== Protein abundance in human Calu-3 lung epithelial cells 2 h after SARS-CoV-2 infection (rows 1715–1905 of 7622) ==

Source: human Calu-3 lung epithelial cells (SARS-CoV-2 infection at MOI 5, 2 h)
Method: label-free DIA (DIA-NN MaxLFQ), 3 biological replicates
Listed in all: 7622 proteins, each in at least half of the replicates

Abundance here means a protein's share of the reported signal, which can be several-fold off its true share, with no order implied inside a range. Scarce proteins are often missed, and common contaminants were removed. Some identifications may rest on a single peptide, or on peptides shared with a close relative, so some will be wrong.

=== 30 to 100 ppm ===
Gene	Accession	Protein name
A1BG	P04217	Alpha-1B-glycoprotein
ACADM	E9PIX8	Acyl-CoA dehydrogenase C-4 to C-12 straight chain isoform 3
ACOT8	O14734	Acyl-coenzyme A thioesterase 8
AGPAT5	Q9NUQ2	1-acyl-sn-glycerol-3-phosphate acyltransferase epsilon
AK3	Q9UIJ7	GTP:AMP phosphotransferase AK3, mitochondrial
AMBRA1	Q9C0C7	Activating molecule in BECN1-regulated autophagy protein 1
ANXA6	P08133	Annexin A6
AP3D1	O14617	AP-3 complex subunit delta-1
ARHGEF1	M0QZH8	Rho guanine nucleotide exchange factor 1
ATP6AP1	Q15904	V-type proton ATPase subunit S1
ATP6V0A1	Q93050	V-type proton ATPase 116 kDa subunit a 1
BAIAP2	I3L3J7	Brain-specific angiogenesis inhibitor 1-associated protein 2
BPGM	P07738	Bisphosphoglycerate mutase
CAMK2D	Q13557	Calcium/calmodulin-dependent protein kinase type II subunit delta
CASK	O14936	Peripheral plasma membrane protein CASK
CCDC57	J3KRQ8	Coiled-coil domain-containing protein 57
CCN2	P29279	CCN family member 2
CELF1	Q92879	CUGBP Elav-like family member 1
CLNS1A	P54105	Methylosome subunit pICln
CMTM4	Q8IZR5	CKLF-like MARVEL transmembrane domain-containing protein 4
CNBP	P62633	CCHC-type zinc finger nucleic acid binding protein
COLGALT1	Q8NBJ5	Procollagen galactosyltransferase 1
COPS8	Q99627	COP9 signalosome complex subunit 8
COX7A2L	O14548	Cytochrome c oxidase subunit 7A2-like, mitochondrial
CTNNBL1	Q8WYA6	Beta-catenin-like protein 1
CTSA	P10619	Lysosomal protective protein
CUL4B	Q13620	Cullin-4B
DCTN3	O75935	Dynactin subunit 3
DCXR	Q7Z4W1	L-xylulose reductase
DDRGK1	Q96HY6	DDRGK domain-containing protein 1
DDX39A	O00148	ATP-dependent RNA helicase DDX39A
DDX43	Q9NXZ2	Probable ATP-dependent RNA helicase DDX43
DNM2	P50570	Dynamin-2
DPY19L1	Q2PZI1	Protein C-mannosyl-transferase DPY19L1
DRAP1	Q14919	Dr1-associated corepressor
DYNLL1	P63167	Dynein light chain 1, cytoplasmic
EDC4	Q6P2E9	Enhancer of mRNA-decapping protein 4
EGLN1	Q9GZT9	Egl nine homolog 1
EHD2	Q9NZN4	EH domain-containing protein 2
EMC2	Q15006	ER membrane protein complex subunit 2
EPDR1	Q9UM22	Mammalian ependymin-related protein 1
FA2H	Q7L5A8	Fatty acid 2-hydroxylase
FAM120A	Q9NZB2	Constitutive coactivator of PPAR-gamma-like protein 1
FAM50A	Q14320	Protein FAM50A
FAP	Q12884	Prolyl endopeptidase FAP
FDX1	P10109	Adrenodoxin, mitochondrial
FIP1L1	Q6UN15	Pre-mRNA 3'-end-processing factor FIP1
FN1	P02751	Fibronectin
GGH	Q92820	Gamma-glutamyl hydrolase
GMPPA	Q96IJ6	Mannose-1-phosphate guanylyltransferase regulatory subunit alpha
GNL1	P36915	Guanine nucleotide-binding protein-like 1
GOLGA1	Q92805	Golgin subfamily A member 1
HAT1	O14929	Histone acetyltransferase type B catalytic subunit
HEATR1	Q9H583	HEAT repeat-containing protein 1
HEBP2	Q9Y5Z4	Heme-binding protein 2
HK2	P52789	Hexokinase-2
HLA-DQB1	P01920	HLA class II histocompatibility antigen, DQ beta 1 chain
HNMT	P50135	Histamine N-methyltransferase
IFI16	Q16666	Gamma-interferon-inducible protein 16
IL1RAP	Q9NPH3	Interleukin-1 receptor accessory protein
INPP4B	O15327	Inositol polyphosphate 4-phosphatase type II
IRGQ	Q8WZA9	Immunity-related GTPase family Q protein
IVD	P26440	Isovaleryl-CoA dehydrogenase, mitochondrial
KIAA1671	Q9BY89	Uncharacterized protein KIAA1671
LAMC1	P11047	Laminin subunit gamma-1
LIPA	P38571	Lysosomal acid lipase/cholesteryl ester hydrolase
LMAN2L	Q9H0V9	VIP36-like protein
LMO7	Q8WWI1	LIM domain only protein 7
LSM4	Q9Y4Z0	U6 snRNA-associated Sm-like protein LSm4
LXN	Q9BS40	Latexin
MACF1	H3BPE1	Microtubule-actin cross-linking factor 1, isoforms 1/2/3/5
MAGED2	Q9UNF1	Melanoma-associated antigen D2
MAP2K3	P46734	Dual specificity mitogen-activated protein kinase kinase 3
MAPK3	P27361	Mitogen-activated protein kinase 3
MAPRE2	Q15555	Microtubule-associated protein RP/EB family member 2
MBNL1	Q9NR56	Muscleblind-like protein 1
MRPL39	Q9NYK5	Large ribosomal subunit protein mL39
MRPL4	Q9BYD3	Large ribosomal subunit protein uL4m
MRPL41	Q8IXM3	Large ribosomal subunit protein mL41
MRPL46	Q9H2W6	Large ribosomal subunit protein mL46
MRPL47	Q9HD33	Large ribosomal subunit protein uL29m
MRPL55	Q7Z7F7	Large ribosomal subunit protein mL55
MRPS11	P82912	Small ribosomal subunit protein uS11m
MRPS7	Q9Y2R9	Small ribosomal subunit protein uS7m
MSMO1	Q15800	Methylsterol monooxygenase 1
MTA2	O94776	Metastasis-associated protein MTA2
MTREX	P42285	Exosome RNA helicase MTR4
MUC1	P15941	Mucin-1
MYBBP1A	Q9BQG0	Myb-binding protein 1A
MYG1	Q9HB07	MYG1 exonuclease
MYH10	P35580	Myosin-10
MYO1B	O43795	Unconventional myosin-Ib
NAA15	Q9BXJ9	N-alpha-acetyltransferase 15, NatA auxiliary subunit
NCBP2	P52298	Nuclear cap-binding protein subunit 2
NCKAP1	Q9Y2A7	Nck-associated protein 1
NCOA5	Q9HCD5	Nuclear receptor coactivator 5
NDUFA11	Q86Y39	NADH dehydrogenase [ubiquinone] 1 alpha subcomplex subunit 11
NDUFB4	O95168	NADH dehydrogenase [ubiquinone] 1 beta subcomplex subunit 4
NEDD4L	Q96PU5	E3 ubiquitin-protein ligase NEDD4-like
NEK7	Q8TDX7	Serine/threonine-protein kinase Nek7
NFU1	Q9UMS0	NFU1 iron-sulfur cluster scaffold homolog, mitochondrial
NMES1	Q9C002	Normal mucosa of esophagus-specific gene 1 protein
NOP16	Q9Y3C1	Nucleolar protein 16
NPLOC4	Q8TAT6	Nuclear protein localization protein 4 homolog
NPTN	Q9Y639	Neuroplastin
NT5E	P21589	5'-nucleotidase
NUDT16	Q96DE0	U8 snoRNA-decapping enzyme
NUP205	Q92621	Nuclear pore complex protein Nup205
NUP62	P37198	Nuclear pore glycoprotein p62
OSTC	Q9NRP0	Oligosaccharyltransferase complex subunit OSTC
PAIP1	Q9H074	Polyadenylate-binding protein-interacting protein 1
PARP4	Q9UKK3	Protein mono-ADP-ribosyltransferase PARP4
PBXIP1	Q96AQ6	Pre-B-cell leukemia transcription factor-interacting protein 1
PC	P11498	Pyruvate carboxylase, mitochondrial
PCDH1	Q08174	Protocadherin-1
PECR	Q9BY49	Peroxisomal trans-2-enoyl-CoA reductase
PFDN4	Q9NQP4	Prefoldin subunit 4
PGM3	O95394	Phosphoacetylglucosamine mutase
PIGS	Q96S52	GPI-anchor transamidase component PIGS
PMPCB	O75439	Mitochondrial-processing peptidase subunit beta
PNN	Q9H307	Pinin
POLR1C	O15160	DNA-directed RNA polymerases I and III subunit RPAC1
POLR2A	P24928	DNA-directed RNA polymerase II subunit RPB1
PPP1R14B	Q96C90	Protein phosphatase 1 regulatory subunit 14B
PPP3CA	Q08209	Protein phosphatase 3 catalytic subunit alpha
PPP5C	P53041	Serine/threonine-protein phosphatase 5
PREB	Q9HCU5	Guanine nucleotide-exchange factor SEC12
PRKAR1A	P10644	cAMP-dependent protein kinase type I-alpha regulatory subunit
PRKRA	O75569	Interferon-inducible double-stranded RNA-dependent protein kinase activator A
PRPF31	Q8WWY3	U4/U6 small nuclear ribonucleoprotein Prp31
PRR15	Q8IV56	Proline-rich protein 15
PSIP1	O75475	PC4 and SFRS1-interacting protein
PTPN11	Q06124	Tyrosine-protein phosphatase non-receptor type 11
PURA	Q00577	Transcriptional activator protein Pur-alpha
PVR	P15151	Poliovirus receptor
QDPR	P09417	Dihydropteridine reductase
RAB11FIP1	Q6WKZ4	Rab11 family-interacting protein 1
RAB13	P51153	Ras-related protein Rab-13
RAB8A	P61006	Ras-related protein Rab-8A
RBBP4	Q09028	Histone-binding protein RBBP4
RBM47	A0AV96	RNA-binding protein 47
RBMS2	Q15434	RNA-binding motif, single-stranded-interacting protein 2
RBPMS	Q93062	RNA-binding protein with multiple splicing
RETSAT	Q6NUM9	All-trans-retinol 13,14-reductase
RFC5	P40937	Replication factor C subunit 5
RHEB	Q15382	GTP-binding protein Rheb
RNF213	Q63HN8	E3 ubiquitin-protein ligase RNF213
RPA2	P15927	Replication protein A 32 kDa subunit
RRAS	P10301	Ras-related protein R-Ras
RRP12	Q5JTH9	RRP12-like protein
S100A16	Q96FQ6	Protein S100-A16
SACM1L	Q9NTJ5	Phosphatidylinositol-3-phosphatase SAC1
SCAMP4	Q969E2	Secretory carrier-associated membrane protein 4
SCIN	Q9Y6U3	Scinderin
SEC16A	O15027	Protein transport protein Sec16A
SEC24A	O95486	Protein transport protein Sec24A
SEC63	Q9UGP8	Translocation protein SEC63 homolog
SEL1L	Q9UBV2	Protein sel-1 homolog 1
SMARCA5	O60264	SWI/SNF-related matrix-associated actin-dependent regulator of chromatin subfamily A member 5
SMARCC1	Q92922	SWI/SNF complex subunit SMARCC1
SNW1	Q13573	SNW domain-containing protein 1
SNX6	Q9UNH7	Sorting nexin-6
SOAT1	P35610	Sterol O-acyltransferase 1
SPCS1	Q9Y6A9	Signal peptidase complex subunit 1
SRP14	P37108	Signal recognition particle 14 kDa protein
SRSF10	O75494	Serine/arginine-rich splicing factor 10
SRSF5	Q13243	Serine/arginine-rich splicing factor 5
STX12	Q86Y82	Syntaxin-12
SUMF2	Q8NBJ7	Inactive C-alpha-formylglycine-generating enzyme 2
SYNE1	Q8NF91	Nesprin-1
TBC1D15	Q8TC07	TBC1 domain family member 15
TBCD	Q9BTW9	Tubulin-specific chaperone D
TBL3	Q12788	Transducin beta-like protein 3
TCERG1	O14776	Transcription elongation regulator 1
THOC2	Q8NI27	THO complex subunit 2
TM9SF2	Q99805	Transmembrane 9 superfamily member 2
TMED3	Q9Y3Q3	Transmembrane emp24 domain-containing protein 3
TMEM41A	Q96HV5	Transmembrane protein 41A
TOR1AIP2	Q9H496	Torsin-1A-interacting protein 2, isoform IFRG15
TPR	P12270	Nucleoprotein TPR
TSSC4	Q9Y5U2	U5 small nuclear ribonucleoprotein TSSC4
TYMP	P19971	Thymidine phosphorylase
UBE2D2	P62837	Ubiquitin-conjugating enzyme E2 D2
UBE2L6	O14933	Ubiquitin/ISG15-conjugating enzyme E2 L6
UBQLN1	Q9UMX0	Ubiquilin-1
UPP1	Q16831	Uridine phosphorylase 1
VPS25	Q9BRG1	Vacuolar protein-sorting-associated protein 25
WBP2	Q969T9	WW domain-binding protein 2
WDR12	Q9GZL7	Ribosome biogenesis protein WDR12
XPNPEP3	Q9NQH7	Xaa-Pro aminopeptidase 3
ZRANB2	O95218	Zinc finger Ran-binding domain-containing protein 2